# Arabidopsis thaliana CCR(Cinnamoyl coA:NADP oxidoreductase)-like 2 (At2g33600) [AT2G33600]

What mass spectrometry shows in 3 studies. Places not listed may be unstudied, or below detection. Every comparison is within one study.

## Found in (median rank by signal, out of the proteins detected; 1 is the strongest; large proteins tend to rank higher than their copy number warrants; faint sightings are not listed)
rosette; no. 1500 of 2500 (1 study)
whole plant; no. 2700 of 5300 (2 studies, 2500 to 2900)

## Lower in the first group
carbon starvation vs control with carbon, in atg5 knockout — Arabidopsis thaliana plants — 1.6× (n=4)